## Dr1 Protein Dr1 in Mus musculus

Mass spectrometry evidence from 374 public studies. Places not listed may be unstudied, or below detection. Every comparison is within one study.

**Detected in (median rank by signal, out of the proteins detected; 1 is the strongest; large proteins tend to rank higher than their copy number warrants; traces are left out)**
* round spermatids [#490 of 6100 (2 studies, 370 to 600)]
* mast cells [#560 of 6600 (1 study)]
* orthotopic ovarian tumor [#400 of 930 (1 study)]
* mini-oocytes [#1100 of 6000 (1 study)]
* microglia [#1200 of 6100 (8 studies, middle half 820 to 1800)]
* peritoneal macrophages [#1300 of 6800 (1 study)]
* muscle stem cells [#1300 of 5900 (2 studies, 1200 to 1300)]
* Th2 cells [#1400 of 7200 (1 study)]
* T cells [#1400 of 6100 (3 studies, 780 to 2200)]
* Hoxb8 progenitor cells [#1300 of 4800 (1 study)]
* retina [#1200 of 4500 (8 studies, middle half 970 to 1700)]
* oocytes [#1100 of 3700 (3 studies, 1100 to 1700)]
* neuroblastoma tumor [#1700 of 8200 (2 studies, 1600 to 1800)]
* CGR8 cells [#1500 of 6000 (1 study)]
* femur [#1500 of 6200 (1 study)]
* marginal zone B cells [#1300 of 4900 (1 study)]
* splenic marginal zone B cells [#1300 of 4900 (1 study)]
* AML cells [#1500 of 5600 (1 study)]
* cardiac outflow tract [#1600 of 6200 (1 study)]
* cortical cultures [#680 of 1100 (1 study)]
* IMG microglial cells [#1900 of 8100 (1 study)]
* abscess interface (Mus musculus with Staphylococcus aureus) [#980 of 2200 (1 study)]
* Renca cells [#640 of 920 (1 study)]
* neural retina [#1700 of 6200 (2 studies, 570 to 2800)]
* cortical GFP-negative cells [#1300 of 3900 (2 studies, 750 to 1900)]
* spleen [#1900 of 8100 (7 studies, 860 to 3800)]
* hematopoietic stem cells [#1500 of 4900 (2 studies, 650 to 2400)]
* CD4+ T cells [#1800 of 6600 (8 studies, middle half 1400 to 2100)]
* small cell lung cancer cells [#1700 of 5700 (1 study)]
* activated T cells [#1000 of 2300 (1 study)]
* γδT17 cells [#1700 of 6100 (1 study)]
* thymus [#2000 of 7900 (2 studies, 1700 to 2300)]
* hippocampal CA pyramidal cell layer [#1400 of 3800 (1 study)]
* morula [#1300 of 3300 (1 study)]
* pancreatic cancer cells [#1900 of 7100 (1 study)]
* pelvis [#1800 of 6100 (1 study)]
* CD8+ T cells [#1900 of 6600 (11 studies, middle half 1800 to 2500)]
* primary myoblasts [#1800 of 6000 (1 study)]
* activated splenocytes [#1700 of 5000 (1 study)]
* Hepa 1-6 cells [#1900 of 6100 (2 studies, 820 to 3000)]
* RAW264.7 cells [#1700 of 5100 (4 studies, 790 to 4200)]
* paw skin [#2000 of 6900 (2 studies)]
* mammary tumor cells [#1300 of 2800 (2 studies, 970 to 1600)]
* dentate gyrus granule cell layer [#1500 of 3700 (1 study)]
* lung tumor-derived cells [#1000 of 1800 (1 study)]
* forearm bone [#2000 of 6400 (1 study)]
* renal proximal tubule cells [#1100 of 2000 (1 study)]
* leukemia stem cells [#2000 of 6100 (2 studies, 1700 to 2300)]
* Ba/F3 cells [#1800 of 4900 (3 studies, 1100 to 3200)]
* embryonic cerebral cortex [#2000 of 6200 (2 studies, 1900 to 2200)]
* spleen T cells [#1500 of 3300 (1 study)]
* natural killer cells [#1700 of 4600 (2 studies, 1400 to 2100)]
* cultured microglia [#2200 of 7000 (1 study)]
* Paneth cells [#1800 of 4600 (1 study)]
* neural stem cells [#1700 of 4000 (3 studies, 1600 to 2700)]
* astrocytes [#2200 of 6800 (2 studies, 860 to 3500)]
* spermatocytes [#2200 of 7000 (1 study)]
* testis [#1900 of 5100 (8 studies, middle half 720 to 2200)]
* AML12 cells [#2000 of 5800 (2 studies, 1300 to 2700)]
* lung neutrophils [#1600 of 3800 (1 study)]
* liver-recruited macrophages [#1800 of 4600 (1 study)]
* activated B cells [#2300 of 7800 (2 studies, 2300 to 2400)]
* neocortex [#1900 of 5100 (1 study)]
* bEnd.3 cells [#2000 of 5300 (2 studies, 1200 to 2800)]
* B cells [#2100 of 6000 (3 studies, 1900 to 3100)]
* primary hepatocytes [#1900 of 4900 (2 studies, 950 to 2900)]
* head [#2100 of 5800 (1 study)]
* pancreatic islets [#2300 of 7200 (4 studies, 1400 to 3900)]
* bone marrow-derived macrophages [#2200 of 6200 (7 studies, 1600 to 3000)]
* Paneth cells (Mus musculus with Salmonella enterica) [#1900 of 4600 (1 study)]
* C2C12 myotubes [#1700 of 3800 (3 studies, 590 to 2900)]
* preMegE bone marrow progenitors [#1800 of 4200 (1 study)]
* immortalized bone marrow-derived macrophages [#1800 of 3900 (4 studies, 1100 to 3700)]
* BV-2 cells [#2200 of 6200 (3 studies, 1900 to 3900)]
* kidney medullary cells [#1800 of 4200 (1 study)]
* Neuro-2a cells [#2100 of 5200 (4 studies, 1000 to 4900)]
* intestine [#2600 of 7600 (3 studies, 1200 to 3000)]
* mIMCD-3 cells [#2100 of 5100 (2 studies, 1800 to 2400)]
* MutuDC cells [#2400 of 6400 (1 study)]
* spinal cord macrophages [#2700 of 8400 (1 study)]
* forebrain excitatory neurons [#2000 of 4700 (1 study)]
* sciatic nerve [#2500 of 7000 (3 studies, 2200 to 3000)]
* pre-B cells [#1700 of 3100 (1 study)]
* small intestine [#2500 of 6900 (1 study)]
* preCFU-E bone marrow progenitors [#2000 of 4400 (1 study)]
* hematopoietic progenitor cells [#2500 of 6600 (1 study)]
* gonadal white adipocytes [#2600 of 7600 (1 study)]
* lung [#2400 of 6300 (12 studies, middle half 1900 to 3400)]
* kidney abscess (Mus musculus with Staphylococcus aureus) [#1400 of 2100 (1 study)]
* peritoneal exudate cells [#2100 of 4700 (1 study)]
* ovary [#2600 of 6900 (2 studies, 1400 to 3800)]
* stomach [#2800 of 8000 (2 studies, 2400 to 3200)]
* epididymal white adipose tissue [#2500 of 6100 (2 studies, 1900 to 3000)]
* NIH-3T3 cells [#2200 of 4900 (7 studies, 1200 to 3300)]
* bone marrow monocytes [#2000 of 4100 (1 study)]
* iKras PDAC cells [#2300 of 5100 (1 study)]
* naive CD4+ T cells [#1800 of 3100 (1 study)]
* spermatogonia [#2500 of 5900 (2 studies, 2300 to 2700)]
* hypothalamus [#2600 of 6700 (4 studies, 1700 to 4400)]
* olfactory bulb [#1900 of 3600 (1 study)]
* brain endothelial cells [#2300 of 4900 (4 studies, 1600 to 2700)]
* embryonic fibroblasts [#2600 of 6500 (15 studies, middle half 2300 to 3000)]
* left ventricle [#2300 of 5100 (2 studies)]
* kidney [#2800 of 7400 (5 studies, 2500 to 4400)]
* LLC cells [#2400 of 5500 (1 study)]
* cortex [#2700 of 6700 (1 study)]
* NCU10K cells [#2000 of 3600 (1 study)]
* blood progenitor cells [#3100 of 8300 (1 study)]
* hippocampal neurons [#2900 of 7300 (2 studies, 2200 to 3600)]
* hepatocytes [#2500 of 5300 (2 studies, 390 to 4600)]
* brown adipose tissue [#2700 of 6000 (3 studies, 1300 to 2800)]
* glomerulus [#2700 of 6100 (3 studies, 650 to 2900)]
* retinal progenitor cells [#2400 of 4700 (1 study)]
* embryonic stem cells [#2500 of 5200 (21 studies, middle half 1700 to 3000)]
* oocytes and preimplantation embryos [#1800 of 2600 (1 study)]
* B16 cells [#2600 of 5600 (1 study)]
* Th17 cells [#2400 of 4600 (2 studies, 1700 to 3100)]
* full-grown oocytes [#2000 of 3200 (2 studies, 1500 to 2500)]
* aorta [#2500 of 4800 (1 study)]
* nucleus accumbens [#2600 of 5400 (1 study)]
* blood basophils [#2200 of 3700 (1 study)]
* B16-F10 cells [#3100 of 7400 (1 study)]
* right ventricle [#2600 of 4900 (1 study)]
* skeletal muscle [#3200 of 7500 (2 studies, 1800 to 4600)]
* lung tumor [#2800 of 5500 (1 study)]
* Hoxb8-derived macrophages [#2700 of 5100 (2 studies, 2300 to 3100)]
* alveolar macrophages [#2400 of 4000 (1 study)]
* macrophages [#2800 of 5500 (2 studies, 2400 to 3100)]
* hippocampus [#2800 of 5500 (13 studies, middle half 2300 to 3000)]
* dorsal root ganglion [#3500 of 8800 (2 studies, 3000 to 4100)]
* liver [#2900 of 5900 (25 studies, middle half 2400 to 3500)]
* cytotoxic T cells [#3000 of 6600 (5 studies, 2300 to 3100)]
* Hoxb8-derived neutrophils [#2400 of 3900 (1 study)]
* synovial fluid cells [#2100 of 3100 (1 study)]
* brain [#3000 of 6000 (19 studies, middle half 2300 to 3400)]
* splenic red pulp macrophages [#3100 of 6400 (1 study)]
* pancreas [#3400 of 7400 (2 studies, 2700 to 4000)]
* alveolar type 2 cells [#2400 of 3700 (1 study)]
* heart [#2700 of 4900 (6 studies, 2500 to 3400)]
* colon [#3700 of 8800 (3 studies, 3100 to 5800)]
* peritoneal mast cells [#2700 of 4700 (1 study)]
* spleen B cells [#3100 of 5900 (2 studies, 2500 to 3600)]
* calvarial osteoblasts [#2800 of 4800 (1 study)]
* calvaria [#2700 of 4600 (1 study)]
* sublingual gland [#2500 of 3900 (1 study)]
* CLU177 cells [#2600 of 4100 (1 study)]
* bone marrow pro/pre-B cells [#2700 of 4200 (1 study)]
* anterior presomitic mesoderm [#3600 of 7500 (1 study)]
* kidney tubules [#3400 of 6600 (1 study)]
* somites [#3600 of 7500 (1 study)]
* spinal cord stem cell cultures [#3000 of 4900 (1 study)]
* pluripotent stem cells [#3500 of 7000 (1 study)]
* lung fibroblasts [#3600 of 7100 (1 study)]
* dentate gyrus [#2900 of 4700 (1 study)]
* prefrontal cortex [#3000 of 5100 (1 study)]
* cerebellum [#3400 of 6500 (4 studies, 1600 to 4000)]
* skin fibroblasts [#3200 of 5400 (1 study)]
* cortical neurons [#3400 of 6000 (5 studies, 1100 to 5700)]
* gastruloids [#3100 of 5000 (1 study)]
* fibroblasts [#3500 of 6400 (2 studies, 3000 to 3900)]
* colon epithelial cells [#3300 of 5800 (2 studies, 2100 to 4600)]
* liver sinusoidal endothelial cells [#3600 of 6500 (1 study)]
* posterior presomitic mesoderm [#3800 of 7400 (1 study)]
* right atrium [#3300 of 5500 (1 study)]
* embryo [#3400 of 5400 (2 studies, 3000 to 3700)]
* colon epithelium (Mus musculus with Citrobacter rodentium) [#3700 of 6300 (1 study)]
* adipose tissue [#3800 of 6500 (1 study)]
* diaphragm [#3800 of 6100 (1 study)]
* activated CD4+ T cells [#3300 of 4800 (1 study)]
* embryo head [#4200 of 7400 (1 study)]
* preosteoclasts [#3700 of 5600 (1 study)]
* left atrium [#3700 of 5500 (1 study)]
* ML-1 cells [#4300 of 7000 (1 study)]
* forebrain [#4500 of 7600 (1 study)]
* hepatoma cells [#4800 of 8600 (1 study)]
* striatum [#4400 of 7200 (2 studies, 3600 to 5200)]
* lymph node T cells [#4400 of 7000 (1 study)]
* kidney glomerulus [#5100 of 8800 (1 study)]
* cerebral cortex [#4600 of 6800 (5 studies, 2500 to 5700)]
* thoracic aorta [#5300 of 7900 (1 study)]
* thalamus [#5800 of 8800 (1 study)]

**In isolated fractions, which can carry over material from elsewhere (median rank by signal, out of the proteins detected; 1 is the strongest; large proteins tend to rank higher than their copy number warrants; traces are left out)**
* mesothelial cells, cytosol [#600 of 4200 (1 study)]
* bone marrow, cytoplasm [#1200 of 7300 (1 study)]
* embryonic stem cells, chromatin [#1300 of 7900 (1 study)]
* small intestinal epithelial cells, cytosol [#1200 of 4900 (1 study)]
* embryonic stem cells, nucleus [#1500 of 6700 (1 study)]

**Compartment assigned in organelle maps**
* nuclear chromatin [E14TG2a cells]
* chromatin [E14TG2a cells]

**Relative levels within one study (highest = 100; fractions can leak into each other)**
* microglia 100, BV-2 cells 23, cultured microglia 14
* paw skin 100, dorsal root ganglion 61, sciatic nerve 59, dorsal spinal cord 33

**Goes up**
* mouse embryonic stem cell-derived gastruloids; 120 h vs 0 h: 1.6x (n=3)
* heart tissue of mice; heterozygous Chchd10 mutant knock-in vs wild type: 1.7x (n=4)
* immortalized mouse macrophages (wild type); LPS (6 h) vs untreated: 2.8x (n=3)
* immortalized mouse macrophages (wild type); LPS (24 h) vs untreated: 2.1x (n=3)
* immortalized mouse macrophages with CRISPR MARCKS knockout; LPS (6 h) vs untreated, in MARCKS knockout cells: 3.5x (n=3)
* intestinal epithelial cells isolated from the colon of mice; wild-type Citrobacter rodentium infection vs uninfected: 1.3x (n=2)
* liver of female Lal-/- (lysosomal acid lipase-deficient) mice; lanifibranor (30 mg/kg, 21 days) vs vehicle: 1.7x (n=4)
* oocyte-like cells (mini-oocytes) induced in culture from mouse embryonic stem cells vs fully grown oocytes collected from ovaries of mice; 4F mini-oocytes (day 21) vs in vivo fully grown oocytes: 4x (n=3)
* oocyte-like cells (mini-oocytes) induced in culture from mouse embryonic stem cells vs fully grown oocytes collected from ovaries of mice; 8F mini-oocytes (day 21) vs in vivo fully grown oocytes: 3.3x (n=3)
* sorted male germ cells from mouse testis; early pachytene vs zygotene spermatocytes: 1.7x (n=3)
* sorted male germ cells from mouse testis; early diplotene vs late pachytene spermatocytes: 1.5x (n=3)

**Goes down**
* splenic follicular B cells from mice, sorted and activated in culture with anti-IgM and IL-4 for 24 h; Myc knockout vs control: 1.8x (n=3)
* primary B cells from mouse lymph nodes, activated in culture; LPS + IL-4 stimulation vs naive: 1.9x (n=3)
* B cells purified from lymph nodes of adult C57BL/6 mice; anti-CD40 + IL-4 (40 h) vs naive: 2.4x (n=3)
* B cells purified from lymph nodes of adult C57BL/6 mice; anti-IgM (40 h) vs naive: 2.1x (n=3)
* B cells purified from lymph nodes of adult C57BL/6 mice; anti-IgM + anti-CD40 (40 h) vs naive: 2.4x (n=3)
* B cells purified from lymph nodes of adult C57BL/6 mice; anti-IgM + anti-CD40 + IL-4 (40 h) vs naive: 2x (n=3)
* B cells purified from lymph nodes of adult C57BL/6 mice; anti-IgM + IL-4 (40 h) vs naive: 1.8x (n=3)
* brain of C57BL/6J mice; 4 weeks vs 1 week of age: 1.6x (n=9)
* primary CD4+ T cells from mice transduced with an empty vector; CD3/CD28 activation for 24 h vs non-stimulated, empty vector: 1.6x (n=4)
* primary CD4+ T cells from mice transduced with an empty vector; CD3/CD28 activation for 48 h vs non-stimulated, empty vector: 2.8x (n=4)
* CD8+ T cells from wild-type mice; CD3/CD28 stimulation for 48 h vs not stimulated, Foxk1 knockout: 2.3x (n=4)
* mouse embryonic stem cells (E14TG2a) differentiated towards epiblast-like cells; 48 h of epiblast-like cell induction vs untreated: 1.7x (n=4)
* mouse embryonic stem cells (E14TG2a) differentiated towards epiblast-like cells; 72 h of epiblast-like cell induction vs untreated: 1.5x (n=4)
* mouse CCE embryonic stem cells; wild-type LSD1 rescue vs Lsd1 knockout: 1.3x (n=4)
* mouse CCE embryonic stem cells; catalytic-mutant LSD1 (A540E/K662A) rescue vs Lsd1 knockout: 1.4x (n=4)
* neutrophils differentiated from mouse Hoxb8 cells for 4 days vs mouse Hoxb8 cell-derived progenitors, before differentiation; day 4 neutrophils vs day 0 progenitors, control cells: 1.6x (n=3)
* naive CD4+ T cells purified from spleens of mice; 24 h activation with anti-CD3/CD28 vs resting, young mice: 1.8x (n=3)
* mouse NIH-3T3 fibroblasts; valinomycin vs vehicle: 1.8x (n=3)
* oocytes isolated from mouse ovaries; postnatal day 15 vs day 10: 1.8x (n=6)
* oocytes isolated from mouse ovaries; postnatal day 21 vs day 15: 1.6x (n=6)
* pancreatic islets of female mice; beta-cell Vps41 knockout vs floxed control: 1.8x (n=3)
* primary hepatocytes isolated from liver of adult male C57BL/6NTac mice and 2D-cultured vs liver of adult male C57BL/6NTac mice; 24 h 2D culture of primary hepatocytes vs whole liver: 3.6x (n=8)
* splenic B cells from adult C57BL/6J mice; fluvastatin pre-treatment vs none, both LPS + IL-4 in normal medium: 1.6x (n=4)
* flow-sorted splenic CD4+ T cells from Plasmodium chabaudi-infected mice at day 6 of infection; activated (CD11a-positive) vs control (CD11a-negative) CD4+ T cells, in wild-type mice: 1.8x (n=3)
* flow-sorted splenic CD4+ T cells from Plasmodium chabaudi-infected mice at day 6 of infection; activated (CD11a-positive) vs control (CD11a-negative) CD4+ T cells, in P2rx7 knockout mice: 2x (n=3)
* testis of 11-month-old male mice; human aromatase overexpression (AROM+) vs wild type: 1.8x (n=3)
* testis of six-week-old male C57 mice; NHWD870 (4 mg/kg, 3 weeks) vs untreated: 1.5x (n=3)

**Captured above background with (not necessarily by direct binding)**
* immunoprecipitates from the cytoplasmic fraction of mouse B16 melanoma cells; anti-EZH2 pull-down vs IgG control: quantified only in EZH2 IP (n=3)
* immunoprecipitates from E11.5 mouse embryos; IFT140 pull-down vs GFP control pull-down, in wild-type embryos: 8.2x (n=6)
* immunoprecipitates from E11.5 mouse embryos; IFT140 pull-down vs GFP control pull-down, in Wdr35 knockout embryos: 5.6x (n=6)
* streptavidin pull-downs of EdU-labelled DNA-bound proteins from murine polyomavirus-infected C57 mouse embryonic fibroblasts; EdU pulse-chase (2 h) vs DMSO control with 2 h chase: quantified only in Chase EdU (n=5)
* streptavidin pull-downs of biotinylated proteins from S-phase synchronized mouse NIH3T3 cells; POLE3-TurboID pull-down vs control: quantified only in POLE3 (n=2)
* streptavidin pull-downs of biotinylated proteins from S-phase synchronized mouse NIH3T3 cells; POLE4-TurboID pull-down vs control: quantified only in POLE4 (n=2)

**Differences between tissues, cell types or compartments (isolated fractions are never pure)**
* Mus musculus; brain capillary fraction vs whole brain lysate: 1.5x higher (n=4)
* Mus musculus; isolated brain endothelial cells vs full brain tissue: 1.7x higher (n=4)
* Mus musculus; GFP-positive interneurons vs GFP-negative cells, both from sham mice: 1.7x lower (n=6)
* Mus musculus; dorsal spinal cord vs dorsal root ganglia: 1.8x lower (n=6)
* Mus musculus; liver vs brain: 1.5x lower (n=2)
* Mus musculus; pDC vs cDC1: 2.4x higher (n=4)
* Mus musculus; pDC vs cDC2: 1.8x higher (n=4)

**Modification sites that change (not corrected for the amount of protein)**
* S105 phosphorylation (Q91WV0): mouse 3T3-L1 adipocytes differentiated in culture; insulin (100 nM, 10 min) vs no insulin, in control cells: 4.7x higher (n=6)
* S105 phosphorylation (Q91WV0): mouse 3T3-L1 adipocytes differentiated in culture; insulin (100 nM, 10 min) vs no insulin, in dexamethasone-treated cells: 6.6x higher (n=4)
* S105 phosphorylation (Q91WV0): mouse 3T3-L1 adipocytes differentiated in culture; insulin (100 nM, 10 min) vs no insulin, in TNF-treated cells: 4.6x higher (n=4)
* S105 phosphorylation (Q91WV0): mouse 3T3-L1 adipocytes differentiated in culture; chronic insulin vs untreated, both insulin-stimulated: 2.2x lower (n=4)